## Caenorhabditis elegans Isovaleryl-CoA dehydrogenase, mitochondrial (ivd-1)

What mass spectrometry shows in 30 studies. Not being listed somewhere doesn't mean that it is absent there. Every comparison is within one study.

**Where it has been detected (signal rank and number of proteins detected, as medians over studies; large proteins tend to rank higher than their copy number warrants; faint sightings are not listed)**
intestine | no. 260 of 2100 (1 study)
young adult | no. 410 of 4900 (3 studies, 380 to 820)
whole animal | no. 450 of 4700 (4 studies, 350 to 770)
whole body | no. 440 of 3300 (8 studies, middle half 320 to 750)
whole organism | no. 500 of 4100 (6 studies, 390 to 750)
gonad | no. 540 of 2500 (1 study)
adult worm | no. 510 of 2100 (1 study)
whole worm | no. 480 of 1400 (1 study)
dauer larva | no. 800 of 3100 (1 study)
larva | no. 850 of 3300 (1 study)
L4 larva | no. 740 of 1700 (1 study)
embryo | no. 1300 of 1900 (1 study)

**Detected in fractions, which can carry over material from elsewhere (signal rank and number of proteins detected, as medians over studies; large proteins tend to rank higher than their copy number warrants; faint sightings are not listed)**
whole-animal lysate, insoluble fraction | no. 350 of 2700 (1 study)
whole animal, insoluble fraction | no. 520 of 3900 (1 study)
whole-animal lysate, soluble fraction | no. 840 of 4000 (1 study)

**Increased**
daf-2(e1370) vs wild type, both at day 15 of adulthood, in whole adult C. elegans worms: 2.1× (n=4)

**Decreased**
adult day 10 vs adult day 1, in single whole adult Caenorhabditis elegans worms: 1.6× (n=10)
adult day 5 vs adult day 1, in single whole adult Caenorhabditis elegans worms: 1.6× (n=11)
day 6 vs day 0, wild type, in insoluble protein aggregates from Caenorhabditis elegans: 2.2× (n=3)
added Sip1 vs no added chaperone, in soluble fraction of lysate from non-synchronized hsp-17 deletion Caenorhabditis elegans heated at 37 °C: 1.6× (n=4)
day 5 vs day 1 of adulthood, wild type, in whole adult C. elegans worms: 1.6× (n=4)
day 15 vs day 1 of adulthood, wild type, in whole adult C. elegans worms: 2.4× (n=4)
tif-1A RNAi vs control RNAi at adult day 12, in whole adult Caenorhabditis elegans worms fed E. coli HT115: 1.6× (n=5)

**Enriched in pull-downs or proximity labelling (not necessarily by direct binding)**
anti-Lys48-linked polyubiquitin IP vs anti-FLAG control IP, in immunoprecipitates from wild-type Caenorhabditis elegans at day 5 of adulthood: quantified only in K48 polyUb IP (n=3)
TurboID::NPP-14 pull-down vs TurboID::PIE-1 3'UTR control, in TurboID proximity-labelling pull-downs from adult Caenorhabditis elegans: 7.2× (n=3)

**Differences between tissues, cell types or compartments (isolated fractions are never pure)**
gonad vs intestine, single-worm tissue, in Caenorhabditis elegans: 3.7× lower (n=6)
gonad vs intestine, tissue pooled from five worms, in Caenorhabditis elegans: 3.4× lower (n=4)
gonad vs intestine, in Caenorhabditis elegans: 4.9× lower (n=3)